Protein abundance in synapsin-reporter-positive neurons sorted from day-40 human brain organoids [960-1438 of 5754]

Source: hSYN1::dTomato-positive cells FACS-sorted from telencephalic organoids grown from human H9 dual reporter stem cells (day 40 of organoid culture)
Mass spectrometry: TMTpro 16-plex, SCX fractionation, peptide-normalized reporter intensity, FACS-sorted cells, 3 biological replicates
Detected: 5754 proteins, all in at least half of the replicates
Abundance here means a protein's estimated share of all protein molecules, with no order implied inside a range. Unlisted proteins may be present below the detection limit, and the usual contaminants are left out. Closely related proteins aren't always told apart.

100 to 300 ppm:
Alanine--tRNA ligase, cytoplasmic (AARS1); 4-aminobutyrate aminotransferase, mitochondrial (ABAT); Palmitoyl-protein thioesterase ABHD10, mitochondrial (ABHD10); 3-ketoacyl-CoA thiolase, mitochondrial (ACAA2); Medium-chain specific acyl-CoA dehydrogenase, mitochondrial (ACADM); Golgi resident protein GCP60 (ACBD3); Cytoplasmic aconitate hydratase (ACO1); Fatty acid CoA ligase Acsl3 (ACSL3); Alpha-actinin-4 (ACTN4); Beta-adducin (ADD2); Adenosine kinase (ADK); Activity-dependent neuroprotector homeobox protein (ADNP); Acylglycerol kinase, mitochondrial (AGK); Apoptosis-inducing factor 1, mitochondrial (AIFM1); Aminoacyl tRNA synthase complex-interacting multifunctional protein 1 (AIMP1); AH receptor-interacting protein (AIP); A-kinase anchor protein 8-like (AKAP8L); Aflatoxin B1 aldehyde reductase member 2 (AKR7A2); Succinate-semialdehyde dehydrogenase, mitochondrial (ALDH5A1); RNA demethylase ALKBH5 (ALKBH5); Acidic leucine-rich nuclear phosphoprotein 32 family member E (ANP32E); Annexin A6 (ANXA6); AP-1 complex subunit mu-1 (AP1M1); ADP-ribosylation factor 4 (ARF4).
ADP-ribosylation factor-like protein 2 (ARL2); ADP-ribosylation factor-like protein 6-interacting protein 1 (ARL6IP1); ADP-ribosylation factor-like protein 8A (ARL8A); Actin-related protein 2/3 complex subunit 5-like protein (ARPC5L); Set1/Ash2 histone methyltransferase complex subunit ASH2 (ASH2L); Isoaspartyl peptidase/L-asparaginase (ASRGL1); Bifunctional purine biosynthesis protein ATIC (ATIC); Atlastin-1 (ATL1); Sodium/potassium-transporting ATPase subunit beta-1 (ATP1B1); Sodium/potassium-transporting ATPase subunit beta-3 (ATP1B3); V-type proton ATPase 116 kDa subunit a 1 (ATP6V0A1); V-type proton ATPase subunit d 1 (ATP6V0D1); V-type proton ATPase subunit B, brain isoform (ATP6V1B2); V-type proton ATPase subunit C 1 (ATP6V1C1); V-type proton ATPase subunit H (ATP6V1H); Ataxin-2-like protein (ATXN2L); Ataxin-7-like protein 3B (ATXN7L3B); Bublin coiled-coil protein (BBLN); B-cell CLL/lymphoma 7 protein family member A (BCL7A); Biliverdin reductase A (BLVRA); Serine hydrolase BPHL (BPHL); Protein BRICK1 (BRK1); Transcription factor BTF3 (BTF3); eIF5-mimic protein 1 (BZW2).
Protein C10 (C12orf57); UPF0729 protein C18orf32 (C18orf32); Leydig cell tumor 10 kDa protein homolog (C19orf53); Complement component 1 Q subcomponent-binding protein, mitochondrial (C1QBP); Glutamine amidotransferase-like class 1 domain-containing protein 3B, mitochondrial (C21orf33); CaM kinase-like vesicle-associated protein (CAMKV); Calpain small subunit 1 (CAPNS1); Histone-arginine methyltransferase CARM1 (CARM1); Cysteine--tRNA ligase, cytoplasmic (CARS1); Chromobox protein homolog 8 (CBX8); Cell division cycle and apoptosis regulator protein 1 (CCAR1); Coiled-coil domain-containing protein 12 (CCDC12); PAT complex subunit CCDC47 (CCDC47); Coiled-coil domain-containing protein 6 (CCDC6); Cyclin-dependent kinase 2-associated protein 1 (CDK2AP1); CDKN2A-interacting protein (CDKN2AIP); Centrin-2 (CETN2); Cilia- and flagella-associated protein 20 (CFAP20); Coiled-coil-helix-coiled-coil-helix domain-containing protein 2 (CHCHD2); MICOS complex subunit MIC25 (CHCHD6); Chromodomain-helicase-DNA-binding protein 4 (CHD4); Charged multivesicular body protein 1b (CHMP1B); Cysteine and histidine-rich domain-containing protein 1 (CHORDC1); Calcineurin B homologous protein 1 (CHP1).
Creatine kinase U-type, mitochondrial (CKMT1A); Methylosome subunit pICln (CLNS1A); Carboxymethylenebutenolidase homolog (CMBL); COX assembly mitochondrial protein 2 homolog (CMC2); CCHC-type zinc finger nucleic acid binding protein (CNBP); CCR4-NOT transcription complex subunit 9 (CNOT9); Protein canopy homolog 2 (CNPY2); Cytochrome c oxidase assembly factor 3 homolog, mitochondrial (COA3); Cytochrome c oxidase assembly factor 5 (COA5); Cytochrome c oxidase assembly factor 7 (COA7); Coatomer subunit alpha (COPA); Coatomer subunit beta (COPB1); Coatomer subunit epsilon (COPE); COP9 signalosome complex subunit 2 (COPS2); COP9 signalosome complex subunit 4 (COPS4); COP9 signalosome complex subunit 5 (COPS5); COP9 signalosome complex subunit 6 (COPS6); COP9 signalosome complex subunit 8 (COPS8); Copine-1 (CPNE1); Copine-3 (CPNE3); Carnitine O-acetyltransferase (CRAT); Adapter molecule crk (CRK); Cold shock domain-containing protein E1 (CSDE1); Tyrosine-protein kinase CSK (CSK).
Cysteine and glycine-rich protein 2 (CSRP2); C-terminal-binding protein 1 (CTBP1); C-terminal-binding protein 2 (CTBP2); CTD small phosphatase-like protein 2 (CTDSPL2); CTP synthase 1 (CTPS1); CTP synthase 2 (CTPS2); Src substrate cortactin (CTTN); Cullin-2 (CUL2); Coxsackievirus and adenovirus receptor (CXADR); NADH-cytochrome b5 reductase 1 (CYB5R1); Cytochrome c1, heme protein, mitochondrial (CYC1); CYFIP-related Rac1 interactor A (CYRIA); CXXC motif containing zinc binding protein (CZIB); Death-associated protein 1 (DAP); Deoxycytidine kinase (DCK); Dynactin subunit 4 (DCTN4); Dynactin subunit 5 (DCTN5); N(G),N(G)-dimethylarginine dimethylaminohydrolase 1 (DDAH1); Dolichyl-diphosphooligosaccharide--protein glycosyltransferase 48 kDa subunit (DDOST); D-dopachrome decarboxylase (DDT); Nucleolar RNA helicase 2 (DDX21); ATP-dependent RNA helicase DDX42 (DDX42); Probable ATP-dependent RNA helicase DDX46 (DDX46); 2,4-dienoyl-CoA reductase [(3E)-enoyl-CoA-producing], mitochondrial (DECR1).
Density-regulated protein (DENR); H/ACA ribonucleoprotein complex subunit DKC1 (DKC1); DNA methyltransferase 1-associated protein 1 (DMAP1); DnaJ homolog subfamily B member 6 (DNAJB6); DnaJ homolog subfamily C member 5 (DNAJC5); DnaJ homolog subfamily C member 9 (DNAJC9); Dr1-associated corepressor (DRAP1); Probable rRNA-processing protein EBP2 (EBNA1BP2); Eukaryotic translation elongation factor 1 epsilon-1 (EEF1E1); Eukaryotic translation initiation factor 2 subunit 3 (EIF2S3); Eukaryotic translation initiation factor 3 subunit D (EIF3D); Eukaryotic translation initiation factor 3 subunit F (EIF3F); Eukaryotic translation initiation factor 3 subunit G (EIF3G); Eukaryotic translation initiation factor 3 subunit H (EIF3H); Eukaryotic translation initiation factor 3 subunit I (EIF3I); Eukaryotic translation initiation factor 3 subunit J (EIF3J); Eukaryotic translation initiation factor 3 subunit K (EIF3K); Eukaryotic translation initiation factor 3 subunit M (EIF3M); Eukaryotic translation initiation factor 4 gamma 1 (EIF4G1); Eukaryotic translation initiation factor 5A-1 (EIF5A); Eukaryotic translation initiation factor 5B (EIF5B); Eukaryotic translation initiation factor 6 (EIF6); ELAV-like protein 2 (ELAVL2); ER membrane protein complex subunit 8 (EMC8).
Emerin (EMD); Protein enabled homolog (ENAH); Enolase-phosphatase E1 (ENOPH1); EPM2A-interacting protein 1 (EPM2AIP1); Erlin-2 (ERLIN2); ERO1-like protein alpha (ERO1A); Electron transfer flavoprotein subunit alpha, mitochondrial (ETFA); FAS-associated factor 2 (FAF2); Oxaloacetate tautomerase FAHD1, mitochondrial (FAHD1); Phenylalanine--tRNA ligase alpha subunit (FARSA); Squalene synthase (FDFT1); Peptidyl-prolyl cis-trans isomerase FKBP2 (FKBP2); Peptidyl-prolyl cis-trans isomerase FKBP8 (FKBP8); Protein FMC1 homolog (FMC1); Ferritin light chain (FTL); Alpha-ketoglutarate-dependent dioxygenase FTO (FTO); Glucose-6-phosphate 1-dehydrogenase (G6PD); Gamma-aminobutyric acid receptor-associated protein-like 2 (GABARAPL2); Grancalcin (GCA); Ganglioside-induced differentiation-associated protein 1-like 1 (GDAP1L1); Lysophospholipase D GDPD1 (GDPD1); ATPase GET3 (GET3); GDP-L-fucose synthase (GFUS); Golgi apparatus protein 1 (GLG1).
Glutaredoxin-related protein 5, mitochondrial (GLRX5); Glutamine synthetase (GLUL); Guanine nucleotide-binding protein G(i) subunit alpha-2 (GNAI2); Guanine nucleotide-binding protein G(s) subunit alpha isoforms XLas (GNAS); N-acetylglucosamine-6-sulfatase (GNS); Glyoxylate reductase/hydroxypyruvate reductase (GRHPR); GRIP1-associated protein 1 (GRIPAP1); GrpE protein homolog 1, mitochondrial (GRPEL1); Glycogen synthase kinase-3 beta (GSK3B); Glutathione reductase, mitochondrial (GSR); Glutathione S-transferase Mu 2 (GSTM2); Glutathione S-transferase omega-1 (GSTO1); Transcription initiation factor IIA subunit 1 (GTF2A1); Guanylate kinase (GUK1); Trifunctional enzyme subunit alpha, mitochondrial (HADHA); Hepatoma-derived growth factor-related protein 2 (HDGFL2); High mobility group protein 20A (HMG20A); Heterogeneous nuclear ribonucleoprotein L-like (HNRNPLL); Histone PARylation factor 1 (HPF1); Heat shock factor-binding protein 1 (HSBP1); Peroxisomal multifunctional enzyme type 2 (HSD17B4); Heat shock 70 kDa protein 13 (HSPA13); Heat shock protein beta-1 (HSPB1); Hsp70-binding protein 1 (HSPBP1).
17S U2 SnRNP complex component HTATSF1 (HTATSF1); Isoleucine--tRNA ligase, cytoplasmic (IARS1); Isocitrate dehydrogenase [NAD] subunit alpha, mitochondrial (IDH3A); Integrin-linked kinase-associated serine/threonine phosphatase 2C (ILKAP); Importin-5 (IPO5); Importin-9 (IPO9); Isochorismatase domain-containing protein 1 (ISOC1); Inositol-3-phosphate synthase 1 (ISYNA1); Inosine triphosphate pyrophosphatase (ITPA); Kinesin-like protein KIF2A (KIF2A); Kinesin-1 heavy chain (KIF5B); Kinesin light chain 2 (KLC2); Importin subunit alpha-4 (KPNA3); Kinectin (KTN1); Kynurenine--oxoglutarate transaminase 3 (KYAT3); Ragulator complex protein LAMTOR1 (LAMTOR1); Ragulator complex protein LAMTOR5 (LAMTOR5); Glutathione S-transferase LANCL1 (LANCL1); Leucine--tRNA ligase, cytoplasmic (LARS1); Leucine carboxyl methyltransferase 1 (LCMT1); LIM domain-binding protein 1 (LDB1); Protein ERGIC-53 (LMAN1); Endoplasmic reticulum junction formation protein lunapark (LNPK); Lon protease homolog, mitochondrial (LONP1).
Alpha-2-macroglobulin receptor-associated protein (LRPAP1); Leucine-rich PPR motif-containing protein, mitochondrial (LRPPRC); Protein LSM14 homolog B (LSM14B); U6 snRNA-associated Sm-like protein LSm6 (LSM6); U6 snRNA-associated Sm-like protein LSm8 (LSM8); Lanosterol synthase (LSS); Acyl-protein thioesterase 1 (LYPLA1); Acyl-protein thioesterase 2 (LYPLA2); MAP7 domain-containing protein 1 (MAP7D1); Microtubule-associated protein RP/EB family member 2 (MAPRE2); Microtubule-associated protein RP/EB family member 3 (MAPRE3); Methionine--tRNA ligase, cytoplasmic (MARS1); Methionine adenosyltransferase 2 subunit beta (MAT2B); Myc-associated zinc finger protein (MAZ); Multiple coagulation factor deficiency protein 2 (MCFD2); NAD-dependent malic enzyme, mitochondrial (ME2); Chromatin modification-related protein MEAF6 (MEAF6); Microfibrillar-associated protein 1 (MFAP1); Migration and invasion enhancer 1 (MIEN1); Malectin (MLEC); Mitochondrial pyruvate carrier 2 (MPC2); Large ribosomal subunit protein uL11m (MRPL11); Large ribosomal subunit protein mL41 (MRPL41); Large ribosomal subunit protein mL62 (MRPL58).
Small ribosomal subunit protein uS17m (MRPS17); Small ribosomal subunit protein mS23 (MRPS23); mRNA turnover protein 4 homolog (MRTO4); DNA mismatch repair protein Msh2 (MSH2); RNA-binding protein Musashi homolog 1 (MSI1); Moesin (MSN); ATP synthase F(0) complex subunit 8 (MT-ATP8); Metastasis-associated protein MTA1 (MTA1); Metastasis-associated protein MTA2 (MTA2); C-1-tetrahydrofolate synthase, cytoplasmic (MTHFD1); Diphosphomevalonate decarboxylase (MVD); Matrix-remodeling-associated protein 7 (MXRA7); c-Myc-binding protein (MYCBP); MYG1 exonuclease (MYG1); Myosin regulatory light chain 12B (MYL12B); Myosin light chain 6B (MYL6B); Unconventional myosin-Va (MYO5A); N-alpha-acetyltransferase 10 (NAA10); N-alpha-acetyltransferase 50 (NAA50); Gamma-soluble NSF attachment protein (NAPG); NAD(P)H-hydrate epimerase (NAXE); Nuclear cap-binding protein subunit 1 (NCBP1); Protein NDRG4 (NDRG4); NADH dehydrogenase [ubiquinone] 1 alpha subcomplex subunit 10, mitochondrial (NDUFA10).
NADH dehydrogenase [ubiquinone] 1 alpha subcomplex subunit 11 (NDUFA11); NADH dehydrogenase [ubiquinone] 1 alpha subcomplex subunit 6 (NDUFA6); NADH dehydrogenase [ubiquinone] 1 beta subcomplex subunit 3 (NDUFB3); NADH dehydrogenase [ubiquinone] 1 beta subcomplex subunit 5, mitochondrial (NDUFB5); NADH dehydrogenase [ubiquinone] 1 beta subcomplex subunit 6 (NDUFB6); NADH dehydrogenase [ubiquinone] 1 subunit C2 (NDUFC2); NADH dehydrogenase [ubiquinone] iron-sulfur protein 2, mitochondrial (NDUFS2); NADH dehydrogenase [ubiquinone] flavoprotein 2, mitochondrial (NDUFV2); E3 ubiquitin-protein ligase NEDD4-like (NEDD4L); Negative elongation factor E (NELFE); Nuclear transcription factor Y subunit beta (NFYB); Nuclear transcription factor Y subunit gamma (NFYC); Protein NipSnap homolog 2 (NIPSNAP2); Omega-amidase NIT2 (NIT2); Nucleolar and coiled-body phosphoprotein 1 (NOLC1); RNA-binding protein Nova-2 (NOVA2); NPC intracellular cholesterol transporter 2 (NPC2); RNA cytosine C(5)-methyltransferase NSUN2 (NSUN2); Nucleobindin-1 (NUCB1); Tudor-interacting repair regulator protein (NUDT16L1); Nuclear pore complex protein Nup50 (NUP50); Nuclear pore glycoprotein p62 (NUP62); Nuclear pore complex protein Nup93 (NUP93); Nuclear RNA export factor 1 (NXF1).
Protein O-GlcNAcase (OGA); Polyadenylate-binding protein 4 (PABPC4); Serine/threonine-protein kinase PAK 3 (PAK3); Paralemmin-1 (PALM); Mitochondrial import inner membrane translocase subunit TIM16 (PAM16); Bifunctional 3'-phosphoadenosine 5'-phosphosulfate synthase 1 (PAPSS1); Protein PBDC1 (PBDC1); Protein polybromo-1 (PBRM1); Pterin-4-alpha-carbinolamine dehydratase (PCBD1); Calmodulin regulator protein PCP4 (PCP4); Programmed cell death 6-interacting protein (PDCD6IP); Sister chromatid cohesion protein PDS5 homolog A (PDS5A); Prefoldin subunit 5 (PFDN5); ATP-dependent 6-phosphofructokinase, liver type (PFKL); Serine/threonine-protein phosphatase PGAM5, mitochondrial (PGAM5); Phosphoglucomutase-1 (PGM1); Phosphopentomutase (PGM2); PHD finger protein 14 (PHF14); Phosphatidylinositol 5-phosphate 4-kinase type-2 beta (PIP4K2B); PITH domain-containing protein 1 (PITHD1); Phosphatidylinositol transfer protein alpha isoform (PITPNA); Phosphatidylinositol transfer protein beta isoform (PITPNB); Putative phospholipase B-like 2 (PLBD2); 5'-3' exonuclease PLD3 (PLD3).
Pleiotropic regulator 1 (PLRG1); Phosphomevalonate kinase (PMVK); Purine nucleoside phosphorylase (PNP); Pogo transposable element with ZNF domain (POGZ); Polymerase delta-interacting protein 3 (POLDIP3); DNA-directed RNA polymerase II subunit RPB2 (POLR2B); DNA-directed RNA polymerases I, II, and III subunit RPABC1 (POLR2E); DNA-directed RNA polymerase II subunit RPB9 (POLR2I); DNA-directed RNA polymerase II subunit RPB11-a (POLR2J); DNA-directed RNA polymerases I, II, and III subunit RPABC5 (POLR2L); NADPH--cytochrome P450 reductase (POR); Peptidyl-prolyl cis-trans isomerase F, mitochondrial (PPIF); Peptidyl-prolyl cis-trans isomerase G (PPIG); Peptidyl-prolyl cis-trans isomerase-like 3 (PPIL3); Protein phosphatase 1A (PPM1A); Serine/threonine-protein phosphatase PP1-beta catalytic subunit (PPP1CB); Protein phosphatase inhibitor 2 (PPP1R2); Protein phosphatase 1 regulatory subunit 7 (PPP1R7); Serine/threonine-protein phosphatase 2A 56 kDa regulatory subunit delta isoform (PPP2R5D); Protein phosphatase 3 catalytic subunit alpha (PPP3CA); Serine/threonine-protein phosphatase 6 catalytic subunit (PPP6C); Palmitoyl-protein thioesterase 1 (PPT1); Peroxiredoxin-4 (PRDX4); cAMP-dependent protein kinase catalytic subunit beta (PRKACB).
cAMP-dependent protein kinase type II-alpha regulatory subunit (PRKAR2A); Protein arginine N-methyltransferase 5 (PRMT5); U4/U6 small nuclear ribonucleoprotein Prp3 (PRPF3); Pre-mRNA-splicing factor 38A (PRPF38A); U4/U6 small nuclear ribonucleoprotein Prp4 (PRPF4); Pre-mRNA-processing factor 6 (PRPF6); Phosphoribosyl pyrophosphate synthase-associated protein 2 (PRPSAP2); Phosphoserine aminotransferase (PSAT1); 26S proteasome non-ATPase regulatory subunit 8 (PSMD8); Proteasome activator complex subunit 2 (PSME2); PSME3-interacting protein (PSME3IP1); Serine/threonine-protein phosphatase 2A activator (PTPA); Tyrosine-protein phosphatase non-receptor type 11 (PTPN11); Transcriptional activator protein Pur-alpha (PURA); Glutamine--tRNA ligase (QARS1); Ras-related protein Rab-1B (RAB1B); Ras-related protein Rab-21 (RAB21); Ras-related protein Rab-35 (RAB35); Ras-related protein Rab-5C (RAB5C); Rab GTPase-binding effector protein 1 (RABEP1); Histone-binding protein RBBP7 (RBBP7); RNA-binding protein 10 (RBM10); Splicing factor 45 (RBM17); RNA-binding protein 26 (RBM26).
Retinol dehydrogenase 11 (RDH11); Radixin (RDX); ATP-dependent DNA helicase Q1 (RECQL); Receptor expression-enhancing protein 1 (REEP1); E3 ubiquitin-protein ligase RING1 (RING1); E3 ubiquitin-protein ligase RING2 (RNF2); Aminopeptidase B (RNPEP); Replication protein A 14 kDa subunit (RPA3); Dolichyl-diphosphooligosaccharide--protein glycosyltransferase subunit 2 (RPN2); Regulation of nuclear pre-mRNA domain-containing protein 1A (RPRD1A); Regulation of nuclear pre-mRNA domain-containing protein 1B (RPRD1B); Ribosomal L1 domain-containing protein 1 (RSL1D1); RNA 3'-terminal phosphate cyclase (RTCA); RNA polymerase-associated protein RTF1 homolog (RTF1); U4/U6.U5 tri-snRNP-associated protein 1 (SART1); Ribosome maturation protein SBDS (SBDS); Secretory carrier-associated membrane protein 1 (SCAMP1); Saccharopine dehydrogenase-like oxidoreductase (SCCPDH); Stearoyl-CoA desaturase 5 (SCD5); Sterol carrier protein 2 (SCP2); Succinate dehydrogenase [ubiquinone] flavoprotein subunit, mitochondrial (SDHA); Succinate dehydrogenase [ubiquinone] iron-sulfur subunit, mitochondrial (SDHB); Signal peptidase complex catalytic subunit SEC11A (SEC11A); Vesicle-trafficking protein SEC22b (SEC22B).
Protein transport protein Sec31A (SEC31A); Translocation protein SEC62 (SEC62); Septin-11 (SEPTIN11); Serpin H1 (SERPINH1); Splicing factor 3B subunit 4 (SF3B4); Sideroflexin-3 (SFXN3); Mitochondrial glutamate carrier 1 (SLC25A22); Mitochondrial adenyl nucleotide antiporter SLC25A24 (SLC25A24); ADP/ATP translocase 1 (SLC25A4); ADP/ATP translocase 3 (SLC25A6); SWI/SNF-related matrix-associated actin-dependent regulator of chromatin subfamily A member 4 (SMARCA4); SWI/SNF-related matrix-associated actin-dependent regulator of chromatin subfamily D member 1 (SMARCD1); Small integral membrane protein 13 (SMIM13); Small integral membrane protein 20 (SMIM20); Survival of motor neuron-related-splicing factor 30 (SMNDC1); Gamma-synuclein (SNCG); Staphylococcal nuclease domain-containing protein 1 (SND1); Sorting nexin-1 (SNX1); Sorting nexin-2 (SNX2); Sorting nexin-3 (SNX3); Sorting nexin-6 (SNX6); Sorbitol dehydrogenase (SORD); Sperm-associated antigen 7 (SPAG7); Spectrin beta chain, non-erythrocytic 2 (SPTBN2).
Signal recognition particle 19 kDa protein (SRP19); Signal recognition particle subunit SRP54 (SRP54); Signal recognition particle subunit SRP68 (SRP68); Serine/arginine-rich splicing factor 6 (SRSF6); Translocon-associated protein subunit delta (SSR4); Spermatid perinuclear RNA-binding protein (STRBP); E3 ubiquitin-protein ligase CHIP (STUB1); Syntaxin-1B (STX1B); SUN domain-containing protein 2 (SUN2); TATA-binding protein-associated factor 2N (TAF15); T-box brain protein 1 (TBR1); Very-long-chain enoyl-CoA reductase (TECR); Thy-1 membrane glycoprotein (THY1); Mitochondrial import inner membrane translocase subunit TIM50 (TIMM50); TIP41-like protein (TIPRL); Transmembrane 9 superfamily member 3 (TM9SF3); Transmembrane protein 11, mitochondrial (TMEM11); Transmembrane protein 263 (TMEM263); Transportin-1 (TNPO1); Mitochondrial import receptor subunit TOM20 homolog (TOMM20); Mitochondrial import receptor subunit TOM22 homolog (TOMM22); Mitochondrial import receptor subunit TOM40 homolog (TOMM40); EKC/KEOPS complex subunit TP53RK (TP53RK); Tumor protein D54 (TPD52L2).
Tropomyosin alpha-3 chain (TPM3); Tropomyosin alpha-4 chain (TPM4); Tubulin polymerization-promoting protein (TPPP); Tubulin polymerization-promoting protein family member 3 (TPPP3); Heat shock protein 75 kDa, mitochondrial (TRAP1); tRNA methyltransferase 10 homolog C (TRMT10C); Tetratricopeptide repeat protein 9C (TTC9C); Dolichyl-diphosphooligosaccharide--protein glycosyltransferase subunit TUSC3 (TUSC3); Alpha-taxilin (TXLNA); Thioredoxin domain-containing protein 12 (TXNDC12); Thioredoxin domain-containing protein 5 (TXNDC5); Thioredoxin domain-containing protein 9 (TXNDC9); Thioredoxin reductase 1, cytoplasmic (TXNRD1); NEDD8-activating enzyme E1 catalytic subunit (UBA3); Ubiquitin-conjugating enzyme E2 H (UBE2H); Ubiquitin-conjugating enzyme E2 variant 1 (UBE2V1); Ubiquitin domain-containing protein UBFD1 (UBFD1); UBX domain-containing protein 1 (UBXN1); Ubiquitin carboxyl-terminal hydrolase isozyme L5 (UCHL5); UDP-glucose 6-dehydrogenase (UGDH); UDP-glucose:glycoprotein glucosyltransferase 1 (UGGT1); UTP--glucose-1-phosphate uridylyltransferase (UGP2); Cytochrome b-c1 complex subunit Rieske, mitochondrial (UQCRFS1); Uroporphyrinogen decarboxylase (UROD).
General vesicular transport factor p115 (USO1); Ubiquitin carboxyl-terminal hydrolase 10 (USP10); Ubiquitin carboxyl-terminal hydrolase 11 (USP11); Ubiquitin carboxyl-terminal hydrolase 39 (USP39); Valine--tRNA ligase (VARS1); Vacuolar protein sorting-associated protein 26B (VPS26B); Vacuolar protein sorting-associated protein 29 (VPS29); Serine/threonine-protein kinase VRK1 (VRK1); Tryptophan--tRNA ligase, cytoplasmic (WARS1); WW domain-binding protein 11 (WBP11); WD repeat-containing protein 1 (WDR1); WD repeat-containing protein 18 (WDR18); DNA repair protein XRCC1 (XRCC1); 5'-3' exoribonuclease 2 (XRN2); Tyrosine--tRNA ligase, cytoplasmic (YARS1); YEATS domain-containing protein 4 (YEATS4); Synaptobrevin homolog YKT6 (YKT6); YLP motif-containing protein 1 (YLPM1); YTH domain-containing family protein 2 (YTHDF2); Transcriptional repressor protein YY1 (YY1); Zinc finger RNA-binding protein (ZFR); Zinc finger protein 22 (ZNF22); Zinc finger protein 346 (ZNF346).